**GLYMA_08G015900, Puromycin-sensitive aminopeptidase in Glycine max**

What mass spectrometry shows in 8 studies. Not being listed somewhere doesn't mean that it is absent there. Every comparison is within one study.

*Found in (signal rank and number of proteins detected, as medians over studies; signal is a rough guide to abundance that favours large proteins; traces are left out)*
root  #570 of 5500 (1 study)
leaf  #410 of 1900 (3 studies, 130 to 810)
alternative protein food  #1100 of 4300 (1 study)
tofu  #740 of 1300 (1 study)
seed  #1500 of 3500 (1 study)
radicle  #1700 of 3100 (1 study)